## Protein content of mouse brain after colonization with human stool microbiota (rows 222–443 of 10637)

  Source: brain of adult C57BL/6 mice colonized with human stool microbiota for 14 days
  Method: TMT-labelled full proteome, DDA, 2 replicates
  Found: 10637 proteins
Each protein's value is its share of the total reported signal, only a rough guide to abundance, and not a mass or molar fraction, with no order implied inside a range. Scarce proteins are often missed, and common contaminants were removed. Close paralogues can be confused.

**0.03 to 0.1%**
{"Gene": "Aars1", "Accession": "Q8BGQ7", "Description": "Alanine--tRNA ligase, cytoplasmic"}
{"Gene": "Abat", "Accession": "P61922", "Description": "4-aminobutyrate aminotransferase, mitochondrial"}
{"Gene": "Acsl6", "Accession": "Q91WC3", "Description": "Long-chain-fatty-acid--CoA ligase 6"}
{"Gene": "Actn1", "Accession": "Q7TPR4", "Description": "Alpha-actinin-1"}
{"Gene": "Actn4", "Accession": "P57780", "Description": "Alpha-actinin-4"}
{"Gene": "Add1", "Accession": "Q9QYC0", "Description": "Alpha-adducin"}
{"Gene": "Afg3l2", "Accession": "Q8JZQ2", "Description": "Mitochondrial inner membrane m-AAA protease component AFG3L2"}
{"Gene": "Ahnak", "Accession": "E9Q616", "Description": "AHNAK nucleoprotein (desmoyokin)"}
{"Gene": "Akr1b1", "Accession": "P45376", "Description": "Aldo-keto reductase family 1 member B1"}
{"Gene": "Aldh7a1", "Accession": "Q9DBF1", "Description": "Alpha-aminoadipic semialdehyde dehydrogenase"}
{"Gene": "Ank3", "Accession": "G5E8K5", "Description": "Ankyrin-3"}
{"Gene": "Anxa5", "Accession": "P48036", "Description": "Annexin A5"}
{"Gene": "Ap3b2", "Accession": "Q9JME5", "Description": "AP-3 complex subunit beta-2"}
{"Gene": "Ap3d1", "Accession": "O54774", "Description": "AP-3 complex subunit delta-1"}
{"Gene": "Apoe", "Accession": "P08226", "Description": "Apolipoprotein E"}
{"Gene": "Arpc1a", "Accession": "Q9R0Q6", "Description": "Actin-related protein 2/3 complex subunit 1A"}
{"Gene": "Arpc2", "Accession": "Q9CVB6", "Description": "Actin-related protein 2/3 complex subunit 2"}
{"Gene": "Atp1b2", "Accession": "P14231", "Description": "Sodium/potassium-transporting ATPase subunit beta-2"}
{"Gene": "Atp2b4", "Accession": "Q6Q477", "Description": "Plasma membrane calcium-transporting ATPase 4"}
{"Gene": "Atp5f1e", "Accession": "P56382", "Description": "ATP synthase F(1) complex subunit epsilon, mitochondrial"}
{"Gene": "Atp5me", "Accession": "Q06185", "Description": "ATP synthase F(0) complex subunit e, mitochondrial"}
{"Gene": "Atp6v0d1", "Accession": "P51863", "Description": "V-type proton ATPase subunit d 1"}
{"Gene": "Atp6v1h", "Accession": "Q8BVE3", "Description": "V-type proton ATPase subunit H"}
{"Gene": "Baiap2", "Accession": "Q8BKX1", "Description": "BAR/IMD domain-containing adapter protein 2"}
{"Gene": "Bcas1", "Accession": "Q80YN3", "Description": "Breast carcinoma-amplified sequence 1 homolog"}
{"Gene": "Ca2", "Accession": "P00920", "Description": "Carbonic anhydrase 2"}
{"Gene": "Cadm2", "Accession": "Q8BLQ9", "Description": "Cell adhesion molecule 2"}
{"Gene": "Cadm3", "Accession": "Q99N28", "Description": "Cell adhesion molecule 3"}
{"Gene": "Calb1", "Accession": "P12658", "Description": "Calbindin"}
{"Gene": "Calr", "Accession": "P14211", "Description": "Calreticulin"}
{"Gene": "Canx", "Accession": "P35564", "Description": "Calnexin"}
{"Gene": "Cap1", "Accession": "P40124", "Description": "Adenylyl cyclase-associated protein 1"}
{"Gene": "Caskin1", "Accession": "Q6P9K8", "Description": "Caskin-1"}
{"Gene": "Cbr1", "Accession": "P48758", "Description": "Carbonyl reductase [NADPH] 1"}
{"Gene": "Cct2", "Accession": "P80314", "Description": "T-complex protein 1 subunit beta"}
{"Gene": "Cct4", "Accession": "P80315", "Description": "T-complex protein 1 subunit delta"}
{"Gene": "Cct5", "Accession": "P80316", "Description": "T-complex protein 1 subunit epsilon"}
{"Gene": "Cct6a", "Accession": "P80317", "Description": "T-complex protein 1 subunit zeta"}
{"Gene": "Cct7", "Accession": "P80313", "Description": "T-complex protein 1 subunit eta"}
{"Gene": "Cct8", "Accession": "P42932", "Description": "T-complex protein 1 subunit theta"}
{"Gene": "Cisd1", "Accession": "Q91WS0", "Description": "CDGSH iron-sulfur domain-containing protein 1"}
{"Gene": "Clasp2", "Accession": "Q8BRT1", "Description": "CLIP-associating protein 2"}
{"Gene": "Clip1", "Accession": "Q922J3", "Description": "CAP-Gly domain-containing linker protein 1"}
{"Gene": "Clta", "Accession": "O08585", "Description": "Clathrin light chain A"}
{"Gene": "Coro1a", "Accession": "O89053", "Description": "Coronin-1A"}
{"Gene": "Cox4i1", "Accession": "P19783", "Description": "Cytochrome c oxidase subunit 4 isoform 1, mitochondrial"}
{"Gene": "Cox5a", "Accession": "P12787", "Description": "Cytochrome c oxidase subunit 5A, mitochondrial"}
{"Gene": "Cox5b", "Accession": "P19536", "Description": "Cytochrome c oxidase subunit 5B, mitochondrial"}
{"Gene": "Cox6b1", "Accession": "P56391", "Description": "Cytochrome c oxidase subunit 6B1"}
{"Gene": "Cox6c", "Accession": "Q9CPQ1", "Description": "Cytochrome c oxidase subunit 6C"}
{"Gene": "Cplx1", "Accession": "P63040", "Description": "Complexin-1"}
{"Gene": "Crmp1", "Accession": "P97427", "Description": "Dihydropyrimidinase-related protein 1"}
{"Gene": "Ctbp1", "Accession": "O88712", "Description": "C-terminal-binding protein 1"}
{"Gene": "Ctnnb1", "Accession": "Q02248", "Description": "Catenin beta-1"}
{"Gene": "Cttn", "Accession": "Q60598", "Description": "Src substrate cortactin"}
{"Gene": "Cyc1", "Accession": "Q9D0M3", "Description": "Cytochrome c1, heme protein, mitochondrial"}
{"Gene": "Cycs", "Accession": "P62897", "Description": "Cytochrome c, somatic"}
{"Gene": "Dctn1", "Accession": "O08788", "Description": "Dynactin subunit 1"}
{"Gene": "Dctn2", "Accession": "Q99KJ8", "Description": "Dynactin subunit 2"}
{"Gene": "Ddx5", "Accession": "Q61656", "Description": "Probable ATP-dependent RNA helicase DDX5"}
{"Gene": "Dlg2", "Accession": "Q91XM9", "Description": "Disks large homolog 2"}
{"Gene": "Dmxl2", "Accession": "Q8BPN8", "Description": "DmX-like protein 2"}
{"Gene": "Dnajc5", "Accession": "P60904", "Description": "DnaJ homolog subfamily C member 5"}
{"Gene": "Dnm1l", "Accession": "Q8K1M6", "Description": "Dynamin-1-like protein"}
{"Gene": "Dpysl5", "Accession": "Q9EQF6", "Description": "Dihydropyrimidinase-related protein 5"}
{"Gene": "Dst", "Accession": "Q91ZU6", "Description": "Dystonin"}
{"Gene": "Dynll2", "Accession": "Q9D0M5", "Description": "Dynein light chain 2, cytoplasmic"}
{"Gene": "Eea1", "Accession": "Q8BL66", "Description": "Early endosome antigen 1"}
{"Gene": "Eef1a2", "Accession": "P62631", "Description": "Elongation factor 1-alpha 2"}
{"Gene": "Eef1g", "Accession": "Q9D8N0", "Description": "Elongation factor 1-gamma"}
{"Gene": "Eif3a", "Accession": "P23116", "Description": "Eukaryotic translation initiation factor 3 subunit A"}
{"Gene": "Eif5a", "Accession": "P63242", "Description": "Eukaryotic translation initiation factor 5A-1"}
{"Gene": "Epb41l2", "Accession": "O70318", "Description": "Band 4.1-like protein 2"}
{"Gene": "Etfa", "Accession": "Q99LC5", "Description": "Electron transfer flavoprotein subunit alpha, mitochondrial"}
{"Gene": "Etfb", "Accession": "Q9DCW4", "Description": "Electron transfer flavoprotein subunit beta"}
{"Gene": "Fabp3", "Accession": "P11404", "Description": "Fatty acid-binding protein, heart"}
{"Gene": "Flna", "Accession": "Q8BTM8", "Description": "Filamin-A"}
{"Gene": "Fscn1", "Accession": "Q61553", "Description": "Fascin"}
{"Gene": "Ganab", "Accession": "Q8BHN3", "Description": "Neutral alpha-glucosidase AB"}
{"Gene": "Gatd3", "Accession": "Q9D172", "Description": "Glutamine amidotransferase-like class 1 domain-containing protein 3, mitochondrial"}
{"Gene": "Gda", "Accession": "Q9R111", "Description": "Guanine deaminase"}
{"Gene": "Gdi1", "Accession": "P50396", "Description": "Rab GDP dissociation inhibitor alpha"}
{"Gene": "Gls", "Accession": "D3Z7P3", "Description": "Glutaminase kidney isoform, mitochondrial"}
{"Gene": "Gnb2", "Accession": "P62880", "Description": "Guanine nucleotide-binding protein G(I)/G(S)/G(T) subunit beta-2"}
{"Gene": "Gpd1", "Accession": "P13707", "Description": "Glycerol-3-phosphate dehydrogenase [NAD(+)], cytoplasmic"}
{"Gene": "Gpd2", "Accession": "Q64521", "Description": "Glycerol-3-phosphate dehydrogenase, mitochondrial"}
{"Gene": "Gphn", "Accession": "Q8BUV3", "Description": "Gephyrin"}
{"Gene": "Gpm6a", "Accession": "P35802", "Description": "Neuronal membrane glycoprotein M6-a"}
{"Gene": "H1-0", "Accession": "P10922", "Description": "Histone H1.0"}
{"Gene": "H2ac21", "Accession": "Q64522", "Description": "Histone H2A type 2-B"}
{"Gene": "Hadha", "Accession": "Q8BMS1", "Description": "Trifunctional enzyme subunit alpha, mitochondrial"}
{"Gene": "Hadhb", "Accession": "Q99JY0", "Description": "Trifunctional enzyme subunit beta, mitochondrial"}
{"Gene": "Hist1h2af", "Accession": "Q8CGP5", "Description": "Histone H2A type 1-F"}
{"Gene": "Hnrnpa3", "Accession": "Q8BG05", "Description": "Heterogeneous nuclear ribonucleoprotein A3"}
{"Gene": "Hpca", "Accession": "P84075", "Description": "Neuron-specific calcium-binding protein hippocalcin"}
{"Gene": "Hsp90b1", "Accession": "P08113", "Description": "Endoplasmin"}
{"Gene": "Hspa12a", "Accession": "Q8K0U4", "Description": "Heat shock 70 kDa protein 12A"}
{"Gene": "Hsph1", "Accession": "Q61699", "Description": "Heat shock protein 105 kDa"}
{"Gene": "Idh1", "Accession": "O88844", "Description": "Isocitrate dehydrogenase [NADP] cytoplasmic"}
{"Gene": "Idh3g", "Accession": "P70404", "Description": "Isocitrate dehydrogenase [NAD] subunit gamma 1, mitochondrial"}
{"Gene": "Itsn1", "Accession": "Q9Z0R4", "Description": "Intersectin-1"}
{"Gene": "Kif21a", "Accession": "Q9QXL2", "Description": "Kinesin-like protein KIF21A"}
{"Gene": "Kif5b", "Accession": "Q61768", "Description": "Kinesin-1 heavy chain"}
{"Gene": "Kpnb1", "Accession": "P70168", "Description": "Importin subunit beta-1"}
{"Gene": "Krt8", "Accession": "P11679", "Description": "Keratin, type II cytoskeletal 8"}
{"Gene": "Lasp1", "Accession": "Q61792", "Description": "LIM and SH3 domain protein 1"}
{"Gene": "Lmna", "Accession": "P48678", "Description": "Prelamin-A/C"}
{"Gene": "Lmnb1", "Accession": "P14733", "Description": "Lamin-B1"}
{"Gene": "Lrp1", "Accession": "Q91ZX7", "Description": "Prolow-density lipoprotein receptor-related protein 1"}
{"Gene": "Lrpprc", "Accession": "Q6PB66", "Description": "Leucine-rich PPR motif-containing protein, mitochondrial"}
{"Gene": "Map2k1", "Accession": "P31938", "Description": "Dual specificity mitogen-activated protein kinase kinase 1"}
{"Gene": "Mapk1", "Accession": "P63085", "Description": "Mitogen-activated protein kinase 1"}
{"Gene": "Mapre3", "Accession": "Q6PER3", "Description": "Microtubule-associated protein RP/EB family member 3"}
{"Gene": "Marcks", "Accession": "P26645", "Description": "Myristoylated alanine-rich C-kinase substrate"}
{"Gene": "Matr3", "Accession": "Q8K310", "Description": "Matrin-3"}
{"Gene": "Msn", "Accession": "P26041", "Description": "Moesin"}
{"Gene": "Myo18a", "Accession": "Q9JMH9", "Description": "Unconventional myosin-XVIIIa"}
{"Gene": "Myo6", "Accession": "Q64331", "Description": "Unconventional myosin-VI"}
{"Gene": "Napb", "Accession": "P28663", "Description": "Beta-soluble NSF attachment protein"}
{"Gene": "Nbea", "Accession": "Q9EPN1", "Description": "Neurobeachin"}
{"Gene": "Ncam2", "Accession": "O35136", "Description": "Neural cell adhesion molecule 2"}
{"Gene": "Ncdn", "Accession": "Q9Z0E0", "Description": "Neurochondrin"}
{"Gene": "Ndrg2", "Accession": "Q9QYG0", "Description": "Protein NDRG2"}
{"Gene": "Ndufa9", "Accession": "Q9DC69", "Description": "NADH dehydrogenase [ubiquinone] 1 alpha subcomplex subunit 9, mitochondrial"}
{"Gene": "Necap1", "Accession": "Q9CR95", "Description": "Adaptin ear-binding coat-associated protein 1"}
{"Gene": "Nfasc", "Accession": "Q810U3", "Description": "Neurofascin"}
{"Gene": "Nono", "Accession": "Q99K48", "Description": "Non-POU domain-containing octamer-binding protein"}
{"Gene": "Npepps", "Accession": "Q11011", "Description": "Puromycin-sensitive aminopeptidase"}
{"Gene": "Npm1", "Accession": "Q61937", "Description": "Nucleophosmin"}
{"Gene": "Nptn", "Accession": "P97300", "Description": "Neuroplastin"}
{"Gene": "Nsfl1c", "Accession": "Q9CZ44", "Description": "NSFL1 cofactor p47"}
{"Gene": "Ntm", "Accession": "Q99PJ0", "Description": "Neurotrimin"}
{"Gene": "Oxct1", "Accession": "Q9D0K2", "Description": "Succinyl-CoA:3-ketoacid coenzyme A transferase 1, mitochondrial"}
{"Gene": "Oxr1", "Accession": "Q4KMM3", "Description": "Oxidation resistance protein 1"}
{"Gene": "Pabpc1", "Accession": "P29341", "Description": "Polyadenylate-binding protein 1"}
{"Gene": "Pafah1b1", "Accession": "P63005", "Description": "Platelet-activating factor acetylhydrolase IB subunit beta"}
{"Gene": "Pak1", "Accession": "O88643", "Description": "Serine/threonine-protein kinase PAK 1"}
{"Gene": "Palm", "Accession": "Q9Z0P4", "Description": "Paralemmin-1"}
{"Gene": "Pcbp1", "Accession": "P60335", "Description": "Poly(rC)-binding protein 1"}
{"Gene": "Pcp4", "Accession": "P63054", "Description": "Calmodulin regulator protein PCP4"}
{"Gene": "Pdcd6ip", "Accession": "Q9WU78", "Description": "Programmed cell death 6-interacting protein"}
{"Gene": "Pde2a", "Accession": "Q922S4", "Description": "cGMP-dependent 3',5'-cyclic phosphodiesterase"}
{"Gene": "Pebp1", "Accession": "P70296", "Description": "Phosphatidylethanolamine-binding protein 1"}
{"Gene": "Pfkp", "Accession": "Q9WUA3", "Description": "ATP-dependent 6-phosphofructokinase, platelet type"}
{"Gene": "Pfn1", "Accession": "P62962", "Description": "Profilin-1"}
{"Gene": "Pfn2", "Accession": "Q9JJV2", "Description": "Profilin-2"}
{"Gene": "Pgm2l1", "Accession": "Q8CAA7", "Description": "Glucose 1,6-bisphosphate synthase"}
{"Gene": "Phb1", "Accession": "P67778", "Description": "Prohibitin 1"}
{"Gene": "Phb2", "Accession": "O35129", "Description": "Prohibitin-2"}
{"Gene": "Phyhipl", "Accession": "Q8BGT8", "Description": "Phytanoyl-CoA hydroxylase-interacting protein-like"}
{"Gene": "Pi4ka", "Accession": "E9Q3L2", "Description": "Phosphatidylinositol 4-kinase alpha"}
{"Gene": "Plcb1", "Accession": "Q9Z1B3", "Description": "1-phosphatidylinositol 4,5-bisphosphate phosphodiesterase beta-1"}
{"Gene": "Ppp1r7", "Accession": "Q3UM45", "Description": "Protein phosphatase 1 regulatory subunit 7"}
{"Gene": "Ppp3r1", "Accession": "Q63810", "Description": "Calcineurin subunit B type 1"}
{"Gene": "Prkaca", "Accession": "P05132", "Description": "cAMP-dependent protein kinase catalytic subunit alpha"}
{"Gene": "Prkar2b", "Accession": "P31324", "Description": "cAMP-dependent protein kinase type II-beta regulatory subunit"}
{"Gene": "Prkcb", "Accession": "P68404", "Description": "Protein kinase C beta type"}
{"Gene": "Prkcg", "Accession": "P63318", "Description": "Protein kinase C gamma type"}
{"Gene": "Psd3", "Accession": "Q2PFD7", "Description": "PH and SEC7 domain-containing protein 3"}
{"Gene": "Psip1", "Accession": "Q99JF8", "Description": "PC4 and SFRS1-interacting protein"}
{"Gene": "Psmd2", "Accession": "Q8VDM4", "Description": "26S proteasome non-ATPase regulatory subunit 2"}
{"Gene": "Pygb", "Accession": "Q8CI94", "Description": "Glycogen phosphorylase, brain form"}
{"Gene": "Pygm", "Accession": "Q9WUB3", "Description": "Glycogen phosphorylase, muscle form"}
{"Gene": "Rab10", "Accession": "P61027", "Description": "Ras-related protein Rab-10"}
{"Gene": "Rab1a", "Accession": "P62821", "Description": "Ras-related protein Rab-1A"}
{"Gene": "Rab5a", "Accession": "Q9CQD1", "Description": "Ras-related protein Rab-5A"}
{"Gene": "Rac1", "Accession": "P63001", "Description": "Ras-related C3 botulinum toxin substrate 1"}
{"Gene": "Rap1gds1", "Accession": "E9Q912", "Description": "Rap1 GTPase-GDP dissociation stimulator 1"}
{"Gene": "Rbmx", "Accession": "Q9WV02", "Description": "RNA-binding motif protein, X chromosome"}
{"Gene": "Rock2", "Accession": "P70336", "Description": "Rho-associated protein kinase 2"}
{"Gene": "Rpl3", "Accession": "P27659", "Description": "Large ribosomal subunit protein uL3"}
{"Gene": "Rpl6", "Accession": "P47911", "Description": "Large ribosomal subunit protein eL6"}
{"Gene": "Rps3", "Accession": "P62908", "Description": "Small ribosomal subunit protein uS3"}
{"Gene": "Rps3a", "Accession": "P97351", "Description": "Small ribosomal subunit protein eS1"}
{"Gene": "Rps9", "Accession": "Q6ZWN5", "Description": "Small ribosomal subunit protein uS4"}
{"Gene": "Rtn3", "Accession": "Q9ES97", "Description": "Reticulon-3"}
{"Gene": "Ryr2", "Accession": "E9Q401", "Description": "Ryanodine receptor 2"}
{"Gene": "Scn2a", "Accession": "B1AWN6", "Description": "Sodium channel protein type 2 subunit alpha"}
{"Gene": "Sdha", "Accession": "Q8K2B3", "Description": "Succinate dehydrogenase [ubiquinone] flavoprotein subunit, mitochondrial"}
{"Gene": "Sdhb", "Accession": "Q9CQA3", "Description": "Succinate dehydrogenase [ubiquinone] iron-sulfur subunit, mitochondrial"}
{"Gene": "Sepsecs", "Accession": "Q6P6M7", "Description": "O-phosphoseryl-tRNA(Sec) selenium transferase"}
{"Gene": "Sfpq", "Accession": "Q8VIJ6", "Description": "Splicing factor, proline- and glutamine-rich"}
{"Gene": "Sirpa", "Accession": "P97797", "Description": "Tyrosine-protein phosphatase non-receptor type substrate 1"}
{"Gene": "Sirt2", "Accession": "Q8VDQ8", "Description": "NAD-dependent protein deacetylase sirtuin-2"}
{"Gene": "Slc17a7", "Accession": "Q3TXX4", "Description": "Vesicular glutamate transporter 1"}
{"Gene": "Slc25a11", "Accession": "Q9CR62", "Description": "Mitochondrial 2-oxoglutarate/malate carrier protein"}
{"Gene": "Slc25a12", "Accession": "Q8BH59", "Description": "Electrogenic aspartate/glutamate antiporter SLC25A12, mitochondrial"}
{"Gene": "Slc25a22", "Accession": "Q9D6M3", "Description": "Mitochondrial glutamate carrier 1"}
{"Gene": "Slc4a4", "Accession": "O88343", "Description": "Electrogenic sodium bicarbonate cotransporter 1"}
{"Gene": "Slc8a2", "Accession": "Q8K596", "Description": "Sodium/calcium exchanger 2"}
{"Gene": "Sptb", "Accession": "P15508", "Description": "Spectrin beta chain, erythrocytic"}
{"Gene": "Stx1a", "Accession": "O35526", "Description": "Syntaxin-1A"}
{"Gene": "Suclg1", "Accession": "Q9WUM5", "Description": "Succinate--CoA ligase [ADP/GDP-forming] subunit alpha, mitochondrial"}
{"Gene": "Syne1", "Accession": "Q6ZWR6", "Description": "Nesprin-1"}
{"Gene": "Syngap1", "Accession": "F6SEU4", "Description": "Ras/Rap GTPase-activating protein SynGAP"}
{"Gene": "Synpo", "Accession": "Q8CC35", "Description": "Synaptopodin"}
{"Gene": "Tagln3", "Accession": "Q9R1Q8", "Description": "Transgelin-3"}
{"Gene": "Tceal5", "Accession": "Q8CCT4", "Description": "Transcription elongation factor A protein-like 5"}
{"Gene": "Tf", "Accession": "Q921I1", "Description": "Serotransferrin"}
{"Gene": "Tln1", "Accession": "P26039", "Description": "Talin-1"}
{"Gene": "Tln2", "Accession": "Q71LX4", "Description": "Talin-2"}
{"Gene": "Tmod2", "Accession": "Q9JKK7", "Description": "Tropomodulin-2"}
{"Gene": "Tmsb4x", "Accession": "P20065", "Description": "Thymosin beta-4"}
{"Gene": "Tpm1", "Accession": "P58771", "Description": "Tropomyosin alpha-1 chain"}
{"Gene": "Tpr", "Accession": "F6ZDS4", "Description": "Nucleoprotein TPR"}
{"Gene": "Tpt1", "Accession": "P63028", "Description": "Translationally-controlled tumor protein"}
{"Gene": "Tuba4a", "Accession": "P68368", "Description": "Tubulin alpha-4A chain"}
{"Gene": "Tubb6", "Accession": "Q922F4", "Description": "Tubulin beta-6 chain"}
{"Gene": "Ubr4", "Accession": "A2AN08", "Description": "E3 ubiquitin-protein ligase UBR4"}
{"Gene": "Uqcrb", "Accession": "Q9D855", "Description": "Cytochrome b-c1 complex subunit 7"}
{"Gene": "Uqcrfs1", "Accession": "Q9CR68", "Description": "Cytochrome b-c1 complex subunit Rieske, mitochondrial"}
{"Gene": "Uqcrq", "Accession": "Q9CQ69", "Description": "Cytochrome b-c1 complex subunit 8"}
{"Gene": "Usp5", "Accession": "P56399", "Description": "Ubiquitin carboxyl-terminal hydrolase 5"}
{"Gene": "Vamp2", "Accession": "P63044", "Description": "Vesicle-associated membrane protein 2"}
{"Gene": "Vapa", "Accession": "Q9WV55", "Description": "Vesicle-associated membrane protein-associated protein A"}
{"Gene": "Vcl", "Accession": "Q64727", "Description": "Vinculin"}
{"Gene": "Vps13c", "Accession": "Q8BX70", "Description": "Intermembrane lipid transfer protein VPS13C"}
{"Gene": "Vps35", "Accession": "Q9EQH3", "Description": "Vacuolar protein sorting-associated protein 35"}
{"Gene": "Vsnl1", "Accession": "P62761", "Description": "Visinin-like protein 1"}
{"Gene": "Wdr1", "Accession": "O88342", "Description": "WD repeat-containing protein 1"}
{"Gene": "Wdr7", "Accession": "Q920I9", "Description": "WD repeat-containing protein 7"}
{"Gene": "Ywhah", "Accession": "P68510", "Description": "14-3-3 protein eta"}